HSDL2 (Hydroxysteroid dehydrogenase like 2), Sus scrofa

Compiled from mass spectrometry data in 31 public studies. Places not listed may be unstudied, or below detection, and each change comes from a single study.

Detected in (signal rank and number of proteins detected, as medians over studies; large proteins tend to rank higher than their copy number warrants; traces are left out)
right ventricle; no. 160 of 5000 (1 study)
left ventricle; no. 160 of 5000 (1 study)
longissimus dorsi muscle; no. 210 of 5100 (1 study)
left atrium; no. 270 of 5200 (1 study)
heart left ventricle; no. 200 of 2400 (2 studies, 160 to 240)
right atrium; no. 310 of 5200 (1 study)
liver; no. 270 of 3700 (2 studies, 270 to 280)
kidney; no. 300 of 3300 (1 study)
granulosa cells; no. 340 of 3700 (2 studies, 230 to 440)
anterior pituitary cells; no. 570 of 6400 (1 study)
heart; no. 440 of 2400 (1 study)
pancreatic ductal organoids; no. 890 of 8300 (1 study)
sperm; no. 440 of 1700 (1 study)
skeletal muscle; no. 610 of 3000 (1 study)
pancreas; no. 990 of 6500 (2 studies, 510 to 1500)
vocal fold; no. 560 of 1600 (1 study)
endometrium; no. 1100 of 5100 (1 study)
duodenum; no. 940 of 3500 (1 study)
sperm; no. 670 of 1800 (1 study)
glomerulus; no. 720 of 1400 (1 study)
ileum; no. 1200 of 3300 (1 study)
cecum; no. 1300 of 3500 (1 study)
lung; no. 1700 of 6100 (1 study)
cerebral cortex; no. 1500 of 4600 (1 study)
breast; no. 1100 of 2200 (1 study)
jejunum; no. 1400 of 3500 (1 study)
jejunum; no. 860 of 1300 (1 study)
artery; no. 1100 of 2100 (1 study)
distal colon; no. 1400 of 3200 (1 study)
caudate nucleus; no. 1800 of 5100 (1 study)
stomach pylorus; no. 1500 of 3000 (1 study)
stomach fundus; no. 1400 of 2400 (1 study)
proximal colon; no. 1900 of 3500 (1 study)
peripheral blood mononuclear cells; no. 1800 of 2800 (1 study)
lung; no. 2300 of 4600 (1 study)
airway leukocytes; no. 1700 of 2400 (1 study)
lung lower lobe; no. 2000 of 3200 (1 study)
lung upper lobe; no. 2000 of 2900 (1 study)

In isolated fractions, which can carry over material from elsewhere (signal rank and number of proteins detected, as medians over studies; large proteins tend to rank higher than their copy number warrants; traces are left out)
kidney, cytosol; no. 150 of 1600 (1 study)
liver, microsomes; no. 190 of 1800 (1 study)
liver, microsomes; no. 230 of 1600 (1 study)
liver, cytosol; no. 220 of 1300 (1 study)
artery, decellularized extracellular matrix; no. 730 of 2400 (1 study)

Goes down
PEDV infection vs uninfected control, in jejunum of 7-day-old piglets: 1.5x (n=7)
6 months vs 0 months old, large-body Lijiang pigs, in longissimus dorsi muscle of large-body Lijiang pigs: 2.9x (n=3)
6 months vs 0 months old, small-body Lijiang pigs, in longissimus dorsi muscle of small-body Lijiang pigs: 3.3x (n=3)
Duchenne muscular dystrophy model (DMD exon 52 deletion) vs wild type, in skeletal muscle (tibialis cranialis) of 3.5-month-old pigs: 2.4x (n=3)

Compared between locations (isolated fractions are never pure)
right atrium vs right ventricle, in heart tissue biopsies of pigs: 2.3x lower (n=3)